== Parabacteroides merdae proteome after combined duloxetine and isosteviol exposure versus DMSO control ==

Parabacteroides merdae, a common Bacteroidales gut commensal, was grown anaerobically in mGAM medium to exponential phase. Each culture was then split and exposed for four hours to 50 µM duloxetine plus 50 µM isosteviol, or to the 0.2% DMSO solvent alone. Duloxetine is a serotonin–noradrenaline reuptake inhibitor antidepressant. Isosteviol is a diterpenoid derived from stevia sweetener glycosides, and the two compounds together inhibit this bacterium's growth more than either alone.

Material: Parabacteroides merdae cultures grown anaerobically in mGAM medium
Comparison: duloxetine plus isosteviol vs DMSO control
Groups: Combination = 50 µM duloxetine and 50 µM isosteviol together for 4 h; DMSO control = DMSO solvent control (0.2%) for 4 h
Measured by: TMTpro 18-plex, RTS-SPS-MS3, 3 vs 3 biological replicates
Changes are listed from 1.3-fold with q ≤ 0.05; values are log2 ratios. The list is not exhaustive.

Of 2364 proteins tested, 79 were higher and 61 lower in “Combination” than in “DMSO control”.

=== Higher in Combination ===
PARMER_02201 Efflux transporter, RND family, MFP subunit  +2.3, q=8e-10
PARMER_03295 Oxidoreductase, 2-nitropropane dioxygenase family protein  +2.2, q=2e-07
PARMER_02200 RND transporter, HAE1/HME family, permease protein  +2.2, q=5e-09
PARMER_02199 Outer membrane efflux protein  +2.0, q=2e-08
PARMER_04011 Outer membrane efflux protein  +1.6, q=2e-06
PARMER_03089 Outer membrane protein beta-barrel domain-containing protein  +1.5, q=3e-07
PARMER_02338 DUF368 domain-containing protein  +1.4, q=6e-08
PARMER_02002 Efflux transporter, RND family, MFP subunit  +1.4, q=2e-08
PARMER_02004 RND transporter, HAE1 family  +1.3, q=2e-08
mtgA Biosynthetic peptidoglycan transglycosylase  +1.3, q=2e-05
rpsT 30S ribosomal protein S20  +1.2, q=3e-07
PARMER_03924 DUF4923 domain-containing protein  +1.2, q=2e-08
PARMER_02005 Efflux transporter, outer membrane factor lipoprotein, NodT family  +1.2, q=1e-05
atpE ATP synthase subunit c  +1.1, q=2e-06
PARMER_04012 Efflux transporter, RND family, MFP subunit  +1.0, q=3e-08
PARMER_00534 TrkA C-terminal domain protein  +1.0, q=4e-07
PARMER_04385 Carboxypeptidase-like regulatory domain-containing protein  +1.0, q=3e-07
PARMER_04014 Uncharacterized protein  +1.0, q=3e-05
higA Addiction module antidote protein HigA  +0.9, q=0.001
PARMER_02429 CorA-like protein  +0.9, q=4e-06
PARMER_02606 Polymerase nucleotidyl transferase domain-containing protein  +0.9, q=0.0004
PARMER_01879 Outer membrane efflux protein  +0.8, q=9e-05
PARMER_00415 Inositol-3-phosphate synthase  +0.8, q=2e-06
PARMER_02358 PhoH family protein  +0.8, q=2e-07
PARMER_01146 Outer membrane protein beta-barrel domain-containing protein  +0.8, q=5e-05
PARMER_01882 Endonuclease  +0.8, q=0.004
PARMER_01493 Sigma factor regulatory protein, FecR/PupR family  +0.8, q=0.0008
atpF ATP synthase subunit b  +0.7, q=3e-07
PARMER_01927 Citrate transporter  +0.7, q=4e-07
PARMER_02302 DUF3943 domain-containing protein  +0.7, q=0.0004
rpmI 50S ribosomal protein L35  +0.7, q=3e-05
PARMER_02817 DUF4925 domain-containing protein  +0.7, q=1e-06
atpB ATP synthase subunit a  +0.7, q=3e-05
atpD ATP synthase subunit beta  +0.7, q=6e-07
rpmD 50S ribosomal protein L30  +0.7, q=0.0002
PARMER_03340 NigD-like C-terminal beta sandwich domain-containing protein  +0.6, q=1e-06
PARMER_00520 Glutamine amidotransferase, class I  +0.6, q=9e-06
PARMER_00022 Uncharacterized protein  +0.6, q=2e-05
PARMER_00519 Chorismate binding enzyme  +0.6, q=1e-06
rpsU 30S ribosomal protein S21  +0.6, q=0.0002
rpsR 30S ribosomal protein S18  +0.6, q=6e-05
PARMER_01905 Transcriptional regulator, BlaI/MecI/CopY family  +0.6, q=0.004
PARMER_01881 Efflux transporter, RND family, MFP subunit  +0.6, q=2e-06
atpH ATP synthase subunit delta  +0.6, q=7e-06
PARMER_01270 Phosphatidylcholine 1-acylhydrolase  +0.6, q=0.0002
PARMER_02583 PepSY domain-containing protein  +0.6, q=0.0001
PARMER_00265 Tyrosine specific protein phosphatases domain-containing protein  +0.6, q=2e-06
PARMER_01880 RND transporter, HAE1/HME family, permease protein  +0.6, q=3e-06
PARMER_00023 ATP synthase, delta/epsilon subunit, beta-sandwich domain protein  +0.6, q=4e-06
PARMER_01621 histidine kinase  +0.5, q=0.02
PARMER_00885 WD40-like protein  +0.5, q=0.0001
PARMER_00761 TonB-dependent receptor plug domain protein  +0.5, q=0.005
PARMER_01859 Uncharacterized protein  +0.5, q=5e-05
ruvC Crossover junction endodeoxyribonuclease RuvC  +0.5, q=0.04
PARMER_02818 Transcriptional regulator, AraC family  +0.5, q=0.0001
PARMER_03612 Transporter gate domain protein  +0.5, q=7e-05
PARMER_01017 Efflux transporter, outer membrane factor lipoprotein, NodT family  +0.5, q=0.002
PARMER_01438 Uncharacterized protein  +0.5, q=0.001
PARMER_02141 Class II glutamine amidotransferase  +0.5, q=0.007
PARMER_00991 MATE efflux family protein  +0.5, q=0.004
PARMER_04387 Uncharacterized protein  +0.5, q=8e-06
PARMER_02359 DUF3795 domain-containing protein  +0.5, q=0.0001
PARMER_04222 SPFH/Band 7/PHB domain protein  +0.5, q=9e-06
dacB D-alanyl-D-alanine carboxypeptidase/D-alanyl-D-alanine-endopeptidase  +0.4, q=0.001
PARMER_01015 Efflux transporter, RND family, MFP subunit  +0.4, q=1e-05
PARMER_01602 Major fimbrial subunit protein N-terminal domain-containing protein  +0.4, q=0.02
PARMER_00315 Tetratricopeptide repeat protein  +0.4, q=0.04
trpF N-(5'-phosphoribosyl)anthranilate isomerase  +0.4, q=0.01
PARMER_02468 ABC transporter, ATP-binding protein  +0.4, q=0.03
PARMER_03965 YtxH-like protein  +0.4, q=0.0002
PARMER_03711 ABC transporter permease  +0.4, q=0.0001
PARMER_01016 RND transporter, HAE1 family  +0.4, q=5e-05
trpC indole-3-glycerol-phosphate synthase  +0.4, q=0.002
atpG ATP synthase gamma chain  +0.4, q=9e-05
PARMER_02816 TonB-dependent receptor  +0.4, q=2e-05
trpD Anthranilate phosphoribosyltransferase  +0.4, q=0.0001
PARMER_00357 Outer membrane insertion signal domain protein  +0.4, q=3e-05
trpA Tryptophan synthase alpha chain  +0.4, q=0.0007
PARMER_01317 N-acetylmuramoyl-L-alanine amidase  +0.4, q=6e-05

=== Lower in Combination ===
PARMER_02713 SusD family protein  -1.5, q=1e-06
PARMER_02712 TonB-linked outer membrane protein, SusC/RagA family  -1.3, q=3e-07
PARMER_03218 DUF4466 domain-containing protein  -0.9, q=4e-06
PARMER_03155 Putative endopeptidase LytE  -0.9, q=0.0001
PARMER_01665 Outer membrane insertion signal domain protein  -0.9, q=0.008
PARMER_03219 Uncharacterized protein  -0.8, q=4e-06
PARMER_03221 TonB-linked outer membrane protein, SusC/RagA family  -0.8, q=2e-06
PARMER_03575 Peptidase, M23 family  -0.8, q=3e-05
PARMER_02799 SusD family protein  -0.8, q=0.001
PARMER_03528 TonB-dependent receptor  -0.8, q=3e-07
PARMER_03646 Glutamate decarboxylase  -0.7, q=8e-05
PARMER_03133 SusD-like N-terminal domain-containing protein  -0.7, q=2e-05
PARMER_00191 TonB-linked outer membrane protein, SusC/RagA family  -0.7, q=0.0002
PARMER_00190 SusD family protein  -0.7, q=0.0002
PARMER_00207 Alpha-L-rhamnosidase six-hairpin glycosidase domain-containing protein  -0.7, q=5e-05
PARMER_03220 SusD family protein  -0.7, q=4e-05
PARMER_03384 SusD family protein  -0.7, q=2e-06
PARMER_00209 SusD family protein  -0.7, q=5e-07
PARMER_00057 Mobilization protein  -0.7, q=0.0006
PARMER_03527 TonB-dependent receptor  -0.7, q=2e-05
PARMER_03134 SusD family protein  -0.6, q=4e-06
PARMER_02700 DUF3823 domain-containing protein  -0.6, q=0.0002
PARMER_00168 TonB-linked outer membrane protein, SusC/RagA family  -0.6, q=5e-05
PARMER_00210 TonB-linked outer membrane protein, SusC/RagA family  -0.6, q=1e-06
PARMER_03224 Outer membrane protein beta-barrel domain-containing protein  -0.6, q=3e-05
PARMER_03383 Gram-positive signal peptide protein, YSIRK family  -0.6, q=8e-05
PARMER_03132 TonB-linked outer membrane protein, SusC/RagA family  -0.6, q=2e-06
PARMER_00189 Tat pathway signal sequence domain protein  -0.6, q=2e-05
PARMER_02800 TonB-linked outer membrane protein, SusC/RagA family  -0.6, q=0.007
PARMER_03385 TonB-linked outer membrane protein, SusC/RagA family  -0.6, q=4e-06
PARMER_02911 Porin subfamily  -0.5, q=0.0005
PARMER_01023 Glycosyl hydrolase, family 31  -0.5, q=4e-06
cas4 CRISPR-associated exonuclease Cas4  -0.5, q=7e-05
PARMER_00212 Alpha-L-rhamnosidase six-hairpin glycosidase domain-containing protein  -0.5, q=4e-06
PARMER_00385 Retaining alpha-galactosidase  -0.5, q=4e-06
glsA Glutaminase  -0.5, q=7e-05
PARMER_00861 Plasmid stabilization system protein, RelE/ParE family  -0.5, q=0.005
PARMER_01678 Uncharacterized protein  -0.5, q=0.002
PARMER_01739 Glycoside hydrolase 123 N-terminal domain-containing protein  -0.5, q=0.008
PARMER_02674 Uncharacterized protein  -0.5, q=0.0008
PARMER_03313 LysM domain protein  -0.5, q=1e-05
PARMER_02537 TonB-dependent receptor  -0.5, q=8e-06
PARMER_02500 TonB-linked outer membrane protein, SusC/RagA family  -0.5, q=0.0002
PARMER_03929 Acyltransferase  -0.5, q=0.02
PARMER_02714 Tat pathway signal sequence domain protein  -0.5, q=9e-05
PARMER_03078 ADP-ribosylglycohydrolase  -0.4, q=1e-05
PARMER_00423 Outer membrane protein beta-barrel domain-containing protein  -0.4, q=0.0001
PARMER_03085 PHP domain protein  -0.4, q=3e-05
PARMER_02502 SusD/RagB family nutrient-binding outer membrane lipoprotein  -0.4, q=0.0002
PARMER_04090 SusD family protein  -0.4, q=1e-05
PARMER_02858 DUF4493 domain-containing protein  -0.4, q=3e-05
PARMER_02501 SusD-like N-terminal domain-containing protein  -0.4, q=0.0002
PARMER_02579 Putative esterase  -0.4, q=2e-05
PARMER_01051 Uncharacterized protein  -0.4, q=0.001
PARMER_03207 Periplasmic protein  -0.4, q=0.04
PARMER_02756 Putative iron-sulfur cluster-binding protein  -0.4, q=0.002
PARMER_00144 Outer membrane efflux protein  -0.4, q=0.0001
PARMER_00604 Glycosyl hydrolase-like 10 domain-containing protein  -0.4, q=4e-05
PARMER_00033 Tat pathway signal sequence domain protein  -0.4, q=3e-05
cas1 CRISPR-associated endonuclease Cas1  -0.4, q=0.003
PARMER_03353 Glycoside hydrolase family 65  -0.4, q=3e-05

Apart from a 2-nitropropane dioxygenase-family oxidoreductase, the strongest increases are in RND-family tripartite efflux systems: membrane fusion proteins, inner-membrane permeases and outer membrane factors encoded at adjacent loci (PARMER_02199–02201, 02002–02005 and 04011–04014). Most decreases are SusC/RagA TonB-dependent outer membrane receptors and their SusD partners, which import glycans in Bacteroidales. Because the combination slows growth, and untreated cultures sampled earlier share part of this pattern, some of these changes, especially in the Sus systems, may reflect growth state rather than a direct response to the compounds.